## rpsM Small ribosomal subunit protein uS13 in Streptomyces coelicolor

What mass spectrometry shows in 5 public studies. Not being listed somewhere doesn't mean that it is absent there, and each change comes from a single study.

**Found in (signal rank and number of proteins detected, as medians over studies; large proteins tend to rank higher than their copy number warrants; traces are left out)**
  cultured cells  #88 of 1900 (4 studies, 18 to 230)

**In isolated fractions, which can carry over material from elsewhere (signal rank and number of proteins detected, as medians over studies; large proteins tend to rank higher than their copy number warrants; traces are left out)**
  cultured cells, 70S ribosome fraction  #22 of 390 (1 study)

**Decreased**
  65 h vs 33 h after inoculation (after vs before phosphate depletion) [mycelium of Streptomyces coelicolor M1152 from batch fermentations]: 1.8-fold (n=3)